Escherichia coli ybhS Probable multidrug ABC transporter permease YbhS

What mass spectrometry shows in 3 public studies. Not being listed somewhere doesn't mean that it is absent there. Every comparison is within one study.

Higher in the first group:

tolC ybjP double deletion vs wild type, exponential phase [Escherichia coli BW25113 cells grown in Mueller Hinton broth, exponential phase]: 2.3× (n=3)
tolC ybjP double deletion vs wild type, stationary phase [Escherichia coli BW25113 cells grown in Mueller Hinton broth, stationary phase]: 2× (n=3)

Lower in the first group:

periplasmic hGH production (DsbA signal peptide) vs empty vector [Escherichia coli W3110 Δrha cells carrying a rhamnose-inducible expression vector, grown in LB]: quantified only in empty vector (n=3)
periplasmic hGH production (OmpA signal peptide) vs empty vector [Escherichia coli W3110 Δrha cells carrying a rhamnose-inducible expression vector, grown in LB]: quantified only in empty vector (n=3)
periplasmic hGH production (PhoA signal peptide) vs empty vector [Escherichia coli W3110 Δrha cells carrying a rhamnose-inducible expression vector, grown in LB]: 2.9× (n=3)
nitroxoline-resistant mutant M7 vs wild type [Escherichia coli ATCC 25922 grown to early stationary phase in Mueller-Hinton broth]: 2× (n=4)
nitroxoline-resistant mutant M10 vs wild type [Escherichia coli ATCC 25922 grown to early stationary phase in Mueller-Hinton broth]: 2.2× (n=4)